Sus scrofa RHOB RHOB

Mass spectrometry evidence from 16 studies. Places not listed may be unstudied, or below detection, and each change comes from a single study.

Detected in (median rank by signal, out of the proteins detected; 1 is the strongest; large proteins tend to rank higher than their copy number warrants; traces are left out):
  pancreatic ductal organoids | rank 580 of 8300 (1 study)
  caudate nucleus | rank 460 of 5100 (1 study)
  cerebral cortex | rank 770 of 4600 (1 study)
  artery | rank 910 of 2100 (1 study)
  right atrium | rank 1600 of 5200 (1 study)
  glomerulus | rank 840 of 1400 (1 study)
  left atrium | rank 1800 of 5200 (1 study)
  left ventricle | rank 1800 of 5000 (1 study)
  longissimus dorsi muscle | rank 1900 of 5100 (1 study)
  right ventricle | rank 2000 of 5000 (1 study)
  pancreas | rank 2500 of 6500 (2 studies, 950 to 4000)
  lung | rank 2600 of 6100 (1 study)
  liver | rank 2600 of 5600 (1 study)
  granulosa cells | rank 2400 of 4300 (1 study)
  heart left ventricle | rank 2300 of 3500 (1 study)
  lung | rank 3000 of 4600 (1 study)
  anterior pituitary cells | rank 4300 of 6400 (1 study)

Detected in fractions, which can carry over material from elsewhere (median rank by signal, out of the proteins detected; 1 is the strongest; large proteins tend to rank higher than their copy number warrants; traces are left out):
  gastric parietal cells, tubulovesicles | rank 400 of 2400 (1 study)
  gastric parietal cells, stimulation-associated vesicles | rank 530 of 2400 (1 study)
  seminal plasma, extracellular vesicles | rank 510 of 1800 (1 study)

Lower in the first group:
  longissimus dorsi muscle of large-body Lijiang pigs; 6 months vs 0 months old, large-body Lijiang pigs: 3.2x (n=3)
  longissimus dorsi muscle of small-body Lijiang pigs; 6 months vs 0 months old, small-body Lijiang pigs: 2x (n=3)